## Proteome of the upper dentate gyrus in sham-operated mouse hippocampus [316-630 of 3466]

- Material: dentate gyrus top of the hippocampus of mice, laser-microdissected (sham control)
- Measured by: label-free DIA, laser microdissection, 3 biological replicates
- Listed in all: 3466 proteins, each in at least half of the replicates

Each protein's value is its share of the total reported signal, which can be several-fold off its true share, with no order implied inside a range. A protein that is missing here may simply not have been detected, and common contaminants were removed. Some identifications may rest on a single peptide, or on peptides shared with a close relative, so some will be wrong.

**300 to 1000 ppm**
- Abi1 – Abl interactor 1
- Acat1 – Acetyl-CoA acetyltransferase, mitochondrial
- Acot13 – Acyl-coenzyme A thioesterase 13
- Acot7 – Cytosolic acyl coenzyme A thioester hydrolase
- Actn1 – Alpha-actinin-1
- Actn2 – Alpha-actinin-2
- Actr1b – Beta-centractin
- Actr2 – Actin-related protein 2
- Adam22 – Disintegrin and metalloproteinase domain-containing protein 22
- Add3 – Gamma-adducin
- Aftph – Aftiphilin
- Agap2 – Arf-GAP with GTPase, ANK repeat and PH domain-containing protein 2
- Ahcyl1 – S-adenosylhomocysteine hydrolase-like protein 1
- Akr1b1 – Aldo-keto reductase family 1 member B1
- Aldh1l1 – Cytosolic 10-formyltetrahydrofolate dehydrogenase
- Aldh5a1 – Succinate-semialdehyde dehydrogenase, mitochondrial
- Aldh6a1 – Methylmalonate-semialdehyde/malonate-semialdehyde dehydrogenase [acylating], mitochondrial
- Aldh7a1 – Alpha-aminoadipic semialdehyde dehydrogenase
- Ank2 – Ankyrin-2
- Anks1b – Ankyrin repeat and sterile alpha motif domain-containing protein 1B
- Anp32a – Acidic leucine-rich nuclear phosphoprotein 32 family member A
- Anxa5 – Annexin A5
- Anxa6 – Annexin A6
- Ap1b1 – AP-1 complex subunit beta-1
- Arhgef2 – Rho guanine nucleotide exchange factor 2
- Armc1 – Armadillo repeat-containing protein 1
- Arpc2 – Actin-related protein 2/3 complex subunit 2
- Asrgl1 – Isoaspartyl peptidase/L-asparaginase
- Ass1 – Argininosuccinate synthase
- Atox1 – Copper transport protein ATOX1
- Atp5mk – ATP synthase F(0) complex subunit k, mitochondrial
- Atp6ap1 – V-type proton ATPase subunit S1
- Atp6v1c1 – V-type proton ATPase subunit C 1
- Atp6v1d – V-type proton ATPase subunit D
- Atp6v1f – V-type proton ATPase subunit F
- Auh – Methylglutaconyl-CoA hydratase, mitochondrial
- Baiap2 – BAR/IMD domain-containing adapter protein 2
- Banf1 – Barrier-to-autointegration factor
- Bdh1 – D-beta-hydroxybutyrate dehydrogenase, mitochondrial
- Bin1 – Myc box-dependent-interacting protein 1
- Bsg – Basigin
- Bsn – Protein bassoon
- Cacna2d1 – Voltage-dependent calcium channel subunit alpha-2/delta-1
- Calb1 – Calbindin
- Cand1 – Cullin-associated NEDD8-dissociated protein 1
- Cap2 – Adenylyl cyclase-associated protein 2
- Cct3 – T-complex protein 1 subunit gamma
- Cct5 – T-complex protein 1 subunit epsilon
- Cdh2 – Cadherin-2
- Cfl2 – Cofilin-2
- Chchd3 – MICOS complex subunit Mic19
- Chchd6 – MICOS complex subunit Mic25
- Cndp2 – Cytosolic non-specific dipeptidase
- Cnp – 2',3'-cyclic-nucleotide 3'-phosphodiesterase
- Cnrip1 – CB1 cannabinoid receptor-interacting protein 1
- Cntnap1 – Contactin-associated protein 1
- Coro1b – Coronin-1B
- Cpne9/Cpne5/Cpne8 – Copine-9
- Ctbp1 – C-terminal-binding protein 1
- Ctbp2 – C-terminal-binding protein 2
- Cttn – Src substrate cortactin
- Cyb5b – Cytochrome b5 type B
- Cyc1 – Cytochrome c1, heme protein, mitochondrial
- Cyfip2 – Cytoplasmic FMR1-interacting protein 2
- Dab2ip – Disabled homolog 2-interacting protein
- Dbnl – Drebrin-like protein
- Dclk1 – Serine/threonine-protein kinase DCLK1
- Ddt – D-dopachrome decarboxylase
- Ddx17 – Probable ATP-dependent RNA helicase DDX17
- Ddx39b – Spliceosome RNA helicase Ddx39b
- Dhx9 – ATP-dependent RNA helicase A
- Diras2 – GTP-binding protein Di-Ras2
- Dlg1 – Disks large homolog 1
- Dlg2 – Disks large homolog 2
- Dlg4 – Disks large homolog 4
- Dmxl2 – DmX-like protein 2
- Dnm3 – Dynamin-3
- Dpp10 – Inactive dipeptidyl peptidase 10
- Dpysl4 – Dihydropyrimidinase-related protein 4
- Dpysl5 – Dihydropyrimidinase-related protein 5
- Eef1a2 – Elongation factor 1-alpha 2
- Eif4b – Eukaryotic translation initiation factor 4B
- Elavl1 – ELAV-like protein 1
- Elob – Elongin-B
- Epb41l3 – Band 4.1-like protein 3
- Etfb – Electron transfer flavoprotein subunit beta
- Fh – Fumarate hydratase, mitochondrial
- Fscn1 – Fascin
- Fth1 – Ferritin heavy chain
- Fus – RNA-binding protein FUS
- Fxyd1 – Phospholemman
- Gda – Guanine deaminase
- Gdi1 – Rab GDP dissociation inhibitor alpha
- Gna11 – Guanine nucleotide-binding protein subunit alpha-11
- Gnai1 – Guanine nucleotide-binding protein G(i) subunit alpha-1
- Gnaq – Guanine nucleotide-binding protein G(q) subunit alpha
- Gng5 – Guanine nucleotide-binding protein G(I)/G(S)/G(O) subunit gamma-5
- Gpd1 – Glycerol-3-phosphate dehydrogenase [NAD(+)], cytoplasmic
- Gphn – Gephyrin
- Gpr37l1 – G-protein coupled receptor 37-like 1
- Gria1 – Glutamate receptor 1
- Grin1 – Glutamate receptor ionotropic, NMDA 1
- Gsta4 – Glutathione S-transferase A4
- Gstm5 – Glutathione S-transferase Mu 5
- H1-0 – Histone H1.0
- H1-5 – Histone H1.5
- H3c1/H3c2 – Histone H3.1
- Hadhb – Trifunctional enzyme subunit beta, mitochondrial
- Hepacam – Hepatic and glial cell adhesion molecule
- Hint1 – Adenosine 5'-monophosphoramidase HINT1
- Hnrnpa3 – Heterogeneous nuclear ribonucleoprotein A3
- Hnrnpc – Heterogeneous nuclear ribonucleoproteins C1/C2
- Hnrnpdl – Heterogeneous nuclear ribonucleoprotein D-like
- Hnrnph1 – Heterogeneous nuclear ribonucleoprotein H
- Hnrnpl – Heterogeneous nuclear ribonucleoprotein L
- Hsp90b1 – Endoplasmin
- Hspa4 – Heat shock 70 kDa protein 4
- Idh2 – Isocitrate dehydrogenase [NADP], mitochondrial
- Idh3g – Isocitrate dehydrogenase [NAD] subunit gamma 1, mitochondrial
- Igsf8 – Immunoglobulin superfamily member 8
- Impa1 – Inositol monophosphatase 1
- Iqsec1 – IQ motif and SEC7 domain-containing protein 1
- Iqsec2 – IQ motif and SEC7 domain-containing protein 2
- Itpka – Inositol-trisphosphate 3-kinase A
- Kbtbd11 – Kelch repeat and BTB domain-containing protein 11
- Khsrp – Far upstream element-binding protein 2
- Kif2a – Kinesin-like protein KIF2A
- Kpnb1 – Importin subunit beta-1
- Letm1 – Mitochondrial proton/calcium exchanger protein
- Lgi1 – Leucine-rich glioma-inactivated protein 1
- Lin7c – Protein lin-7 homolog C
- Lmnb1 – Lamin-B1
- Lta4h – Leukotriene A-4 hydrolase
- Ly6h – Lymphocyte antigen 6H
- Map2k1 – Dual specificity mitogen-activated protein kinase kinase 1
- Mapre3 – Microtubule-associated protein RP/EB family member 3
- Mapt – Microtubule-associated protein tau
- Matr3 – Matrin-3
- Mcu – Calcium uniporter protein, mitochondrial
- Mog – Myelin-oligodendrocyte glycoprotein
- Mpp2 – MAGUK p55 subfamily member 2
- Myh10 – Myosin-10
- Myl12b – Myosin regulatory light chain 12B
- Myl6 – Myosin light polypeptide 6
- Myo5a – Unconventional myosin-Va
- Napa – Alpha-soluble NSF attachment protein
- Napg – Gamma-soluble NSF attachment protein
- Naxe – NAD(P)H-hydrate epimerase
- Ncl – Nucleolin
- Ndufa4 – Cytochrome c oxidase subunit NDUFA4
- Ndufa5 – NADH dehydrogenase [ubiquinone] 1 alpha subcomplex subunit 5
- Ndufa6 – NADH dehydrogenase [ubiquinone] 1 alpha subcomplex subunit 6
- Ndufa9 – NADH dehydrogenase [ubiquinone] 1 alpha subcomplex subunit 9, mitochondrial
- Nedd8 – Ubiquitin-like protein NEDD8
- Negr1 – Neuronal growth regulator 1
- Nherf1 – Na(+)/H(+) exchange regulatory cofactor NHE-RF1
- Nipsnap2 – Protein NipSnap homolog 2
- Nras – GTPase NRas
- Nrcam – Neuronal cell adhesion molecule
- Nt5dc3 – 5'-nucleotidase domain-containing protein 3
- Nudt10/Nudt11 – Diphosphoinositol polyphosphate phosphohydrolase 3-alpha
- Ola1 – Obg-like ATPase 1
- Otub1 – Ubiquitin thioesterase OTUB1
- Oxr1 – Oxidation resistance protein 1
- Pc – Pyruvate carboxylase, mitochondrial
- Pcbp2 – Poly(rC)-binding protein 2
- Pea15 – Astrocytic phosphoprotein PEA-15
- Pfn1 – Profilin-1
- Pgm1 – Phosphoglucomutase-1
- Pgp – Glycerol-3-phosphate phosphatase
- Phf24 – PHD finger protein 24
- Phgdh – D-3-phosphoglycerate dehydrogenase
- Phyhip – Phytanoyl-CoA hydroxylase-interacting protein
- Phyhipl – Phytanoyl-CoA hydroxylase-interacting protein-like
- Pi4ka – Phosphatidylinositol 4-kinase alpha
- Plcl1 – Inactive phospholipase C-like protein 1
- Pmpcb – Mitochondrial-processing peptidase subunit beta
- Ppa1 – Inorganic pyrophosphatase
- Ppp1cc – Serine/threonine-protein phosphatase PP1-gamma catalytic subunit
- Ppp3cb – Serine/threonine-protein phosphatase 2B catalytic subunit beta isoform
- Prkacb – cAMP-dependent protein kinase catalytic subunit beta
- Prrt2 – Proline-rich transmembrane protein 2
- Psap – Prosaposin
- Psat1 – Phosphoserine aminotransferase
- Psma3 – Proteasome subunit alpha type-3
- Psmb2 – Proteasome subunit beta type-2
- Psmb6 – Proteasome subunit beta type-6
- Psmb7 – Proteasome subunit beta type-7
- Ptk2b – Protein-tyrosine kinase 2-beta
- Ptms – Parathymosin
- Ptpra – Receptor-type tyrosine-protein phosphatase alpha
- Pura – Transcriptional activator protein Pur-alpha
- Rab14 – Ras-related protein Rab-14
- Rab1a – Ras-related protein Rab-1A
- Rab2a – Ras-related protein Rab-2A
- Rab5a – Ras-related protein Rab-5A
- Rap2a – Ras-related protein Rap-2a
- Rap2b – Ras-related protein Rap-2b
- Rhob – Rho-related GTP-binding protein RhoB
- Rida – 2-iminobutanoate/2-iminopropanoate deaminase
- Rogdi – Protein rogdi homolog
- Rpl10a – Large ribosomal subunit protein uL1
- Rpl13 – Large ribosomal subunit protein eL13
- Rpl15 – Large ribosomal subunit protein eL15
- Rpl18 – Large ribosomal subunit protein eL18
- Rpl29 – Large ribosomal subunit protein eL29
- Rpl34 – Large ribosomal subunit protein eL34
- Rpl36 – Large ribosomal subunit protein eL36
- Rpl4 – Large ribosomal subunit protein uL4
- Rpl6 – Large ribosomal subunit protein eL6
- Rpl7 – Large ribosomal subunit protein uL30
- Rpl9 – Large ribosomal subunit protein uL6
- Rps10 – Small ribosomal subunit protein eS10
- Rps16 – Small ribosomal subunit protein uS9
- Rps18 – Small ribosomal subunit protein uS13
- Rps2 – Small ribosomal subunit protein uS5
- Rps25 – Small ribosomal subunit protein eS25
- Rpsa – Small ribosomal subunit protein uS2
- Rtn4 – Reticulon-4
- Septin3 – Neuronal-specific septin-3
- Sh3glb2 – Endophilin-B2
- Sirpa – Tyrosine-protein phosphatase non-receptor type substrate 1
- Skp1 – S-phase kinase-associated protein 1
- Slc12a5 – Solute carrier family 12 member 5
- Slc25a3 – Solute carrier family 25 member 3
- Slc8a2 – Sodium/calcium exchanger 2
- Snrpb/Snrpn – Small nuclear ribonucleoprotein-associated protein B
- Snrpf – Small nuclear ribonucleoprotein F
- Srcin1 – SRC kinase signaling inhibitor 1
- Srsf4 – Serine/arginine-rich splicing factor 4
- Srsf7 – Serine/arginine-rich splicing factor 7
- Stx1a – Syntaxin-1A
- Sv2b – Synaptic vesicle glycoprotein 2B
- Syncrip – Heterogeneous nuclear ribonucleoprotein Q
- Syngr3 – Synaptogyrin-3
- Tcp1 – T-complex protein 1 subunit alpha
- Thtpa – Thiamine-triphosphatase
- Timm9 – Mitochondrial import inner membrane translocase subunit Tim9
- Tomm20 – Mitochondrial import receptor subunit TOM20 homolog
- Txn – Thioredoxin
- Uqcr10 – Cytochrome b-c1 complex subunit 9
- Uqcrh – Cytochrome b-c1 complex subunit 6, mitochondrial
- Usp5 – Ubiquitin carboxyl-terminal hydrolase 5
- Vim – Vimentin
- Vta1 – Vacuolar protein sorting-associated protein VTA1 homolog

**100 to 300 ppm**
- Abr – Active breakpoint cluster region-related protein
- Actr3b – Actin-related protein 3B
- Ahsa1 – Activator of 90 kDa heat shock protein ATPase homolog 1
- Anxa11 – Annexin A11
- B4galnt2 – Beta-1,4 N-acetylgalactosaminyltransferase 2
- Camk2d – Calcium/calmodulin-dependent protein kinase type II subunit delta
- Cend1 – Cell cycle exit and neuronal differentiation protein 1
- Cops3 – COP9 signalosome complex subunit 3
- Crym – Ketimine reductase mu-crystallin
- Dnaja2 – DnaJ homolog subfamily A member 2
- Dock4 – Dedicator of cytokinesis protein 4
- Eef1b – Elongation factor 1-beta
- Eef1g – Elongation factor 1-gamma
- Eif4h – Eukaryotic translation initiation factor 4H
- Espn – Espin
- Fasn – Fatty acid synthase
- Fbxo2 – F-box only protein 2
- Gad2 – Glutamate decarboxylase 2
- Gars1 – Glycine--tRNA ligase
- Gatd3 – Glutamine amidotransferase-like class 1 domain-containing protein 3, mitochondrial
- Git1 – ARF GTPase-activating protein GIT1
- Gmfb – Glia maturation factor beta
- Hspa4l – Heat shock 70 kDa protein 4L
- Kctd12 – BTB/POZ domain-containing protein KCTD12
- Lmnb2 – Lamin-B2
- Mag – Myelin-associated glycoprotein
- Mapk3 – Mitogen-activated protein kinase 3
- Mob4 – MOB-like protein phocein
- Myef2 – Myelin expression factor 2
- Napb – Beta-soluble NSF attachment protein
- Ndufa2 – NADH dehydrogenase [ubiquinone] 1 alpha subcomplex subunit 2
- Ndufa3 – NADH dehydrogenase [ubiquinone] 1 alpha subcomplex subunit 3
- Ndufb10 – NADH dehydrogenase [ubiquinone] 1 beta subcomplex subunit 10
- Ndufb5 – NADH dehydrogenase [ubiquinone] 1 beta subcomplex subunit 5, mitochondrial
- Ndufs4 – NADH dehydrogenase [ubiquinone] iron-sulfur protein 4, mitochondrial
- Ndufs8 – NADH dehydrogenase [ubiquinone] iron-sulfur protein 8, mitochondrial
- Necap1 – Adaptin ear-binding coat-associated protein 1
- Nefm – Neurofilament medium polypeptide
- Nsfl1c – NSFL1 cofactor p47
- Pabpc1 – Polyadenylate-binding protein 1
- Pals2 – Protein PALS2
- Pcca – Propionyl-CoA carboxylase alpha chain, mitochondrial
- Plec – Plectin
- Prkar1b – cAMP-dependent protein kinase type I-beta regulatory subunit
- Prkcb – Protein kinase C beta type
- Prkcg – Protein kinase C gamma type
- Prkcsh – Glucosidase 2 subunit beta
- Prrt1 – Proline-rich transmembrane protein 1
- Psmb1 – Proteasome subunit beta type-1
- Ptpa – Serine/threonine-protein phosphatase 2A activator
- Ptprd – Receptor-type tyrosine-protein phosphatase delta
- Rap1gds1 – Rap1 GTPase-GDP dissociation stimulator 1
- Rhoa – Transforming protein RhoA
- Rph3a – Rabphilin-3A
- Rpl22 – Large ribosomal subunit protein eL22
- Rpl23a – Large ribosomal subunit protein uL23
- Rpl7a – Large ribosomal subunit protein eL8
- Rplp0 – Large ribosomal subunit protein uL10
- Rps21 – Small ribosomal subunit protein eS21
- Rps28 – Small ribosomal subunit protein eS28
- Rps6 – Small ribosomal subunit protein eS6
- Scrn1 – Secernin-1
- Septin8 – Septin-8
- Slc2a1 – Solute carrier family 2, facilitated glucose transporter member 1
- Snrnp70 – U1 small nuclear ribonucleoprotein 70 kDa
- Sri – Sorcin
- Stmn1 – Stathmin
- Sub1 – Activated RNA polymerase II transcriptional coactivator p15
- Synpo – Synaptopodin
- Taldo1 – Transaldolase